Equus caballus C1QBP Complement component 1 Q subcomponent-binding protein, mitochondrial [F7AJM6]

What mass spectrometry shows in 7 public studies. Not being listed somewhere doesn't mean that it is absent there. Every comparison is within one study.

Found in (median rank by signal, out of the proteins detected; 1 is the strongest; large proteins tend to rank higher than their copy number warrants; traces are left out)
- right ventricle; no. 310 of 4600 (1 study)
- left ventricle; no. 290 of 3600 (2 studies, 240 to 350)
- right atrium; no. 330 of 3900 (2 studies, 300 to 370)
- yolk sac fluid; no. 250 of 660 (1 study)
- left atrium; no. 550 of 3100 (3 studies, 350 to 1100)
- myofibroblasts; no. 590 of 3200 (1 study)
- endometrium; no. 700 of 2000 (1 study)
- superficial digital flexor tendon; no. 1200 of 4600 (1 study)
- common digital extensor tendon; no. 1200 of 3800 (1 study)
- deep digital flexor tendon; no. 1400 of 3900 (1 study)